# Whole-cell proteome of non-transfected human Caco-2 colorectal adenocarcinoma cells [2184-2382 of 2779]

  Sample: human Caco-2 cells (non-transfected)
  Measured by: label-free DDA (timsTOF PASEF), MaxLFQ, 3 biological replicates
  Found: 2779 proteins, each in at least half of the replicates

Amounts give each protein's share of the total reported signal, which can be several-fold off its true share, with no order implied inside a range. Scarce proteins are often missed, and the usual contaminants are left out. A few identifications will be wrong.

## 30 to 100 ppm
  ABCB6
  ACTL6A
  ACTR5
  ACY1
  AFG3L2
  AGFG1
  AHCYL1/AHCYL2
  AKT1
  AP1G2
  AP2A2
  AP2M1
  AP5Z1
  ARHGAP12
  ARHGAP26
  ARHGEF16
  ASH2L
  ATL2
  ATP5MJ
  ATP5PD
  ATP6V1C1
  ATXN2
  BCAM
  BCKDHB
  BET1
  CAB39L
  CCDC22
  CCDC93
  CD9
  CDC73
  CDK2
  CFAP58
  CLIP1
  CMAS
  CMBL
  COASY
  CRBN
  CREBBP/EP300
  CRYZ
  CTBP2
  CTU1
  CUTC
  DCTD
  DHRS7B
  DIABLO
  DMAP1
  DNAJB6
  DPM1
  ECH1
  ELMOD2
  ELP1
  EMC7
  ENDOG
  ESYT1
  ETNK1
  FADD
  FADS1
  FAM107B
  FAM120A
  FBXL18
  FLRT3
  FN3KRP
  GGCX
  GNL1
  GOLIM4
  GOPC
  GSE1
  GSK3A
  GSTT2B/GSTT2
  GTF2E1
  HCCS
  HDHD3
  HMGCL
  HOOK3
  HTT
  IGF2
  IGF2BP2
  INTS13
  IPO11
  ITGAV
  JAGN1
  KIF20A
  KIF23
  KIF2C
  KIF4A/KIF4B
  KPNA2
  KRAS
  LIG3
  LTBP1
  MAB21L4
  MACC1
  MAP2K3
  MARCKSL1
  MEAK7
  MGST1
  MICALL1
  MLH1
  MORF4L1
  MPC2
  MRPL14
  MRPL45
  MRPS2
  NAA50
  NAE1
  NAV2
  NDUFS3
  NELFCD
  NOC2L
  NT5C3A
  NT5DC3
  NUB1
  NUDT9
  NUP205
  NXN
  ORC4
  PALM2AKAP2
  PALM3
  PARVA
  PCBP1
  PDCL3
  PDE12
  PEA15
  PELP1
  PEX3
  PGRMC1
  PHAX
  PLCG1
  PLEKHA7
  PLXNB2
  PNN
  PPAT
  PPIG
  PPM1H
  PPP2R5E
  PRCP
  PRKCA/PRKCB
  PRKRA
  PRMT3
  PRPF3
  PSAT1
  PSME4
  PUF60
  PWP1
  RAB13
  RAB3GAP1
  RABL6
  RAE1
  RANBP2
  RBM15
  RIOX2
  RNF121
  RPP40
  RPS6KA1
  RREB1
  RWDD1
  SCARB2
  SDHC
  SEC16A
  SEC63
  SETD7
  SH2D4A
  SKIC3
  SLC12A4/SLC12A6
  SMU1
  SNW1
  SORBS1
  SPCS2
  SRP72
  SRSF10
  STIM1
  STRN3
  TBC1D15
  THOC1
  TIA1
  TK1
  TMED9
  TNIK
  TNKS1BP1
  TNPO3
  TOR1AIP2
  TPP2
  TRAF2
  TRAPPC3
  TSFM
  TTC38
  UBA3
  UBE2C
  UCHL5
  UFC1
  UFSP2
  UROD
  VAMP3/VAMP2
  VPS16
  VPS51
  VTI1B
  WASF2
  WDR3
  WDR33
  WDR4
  ZNF207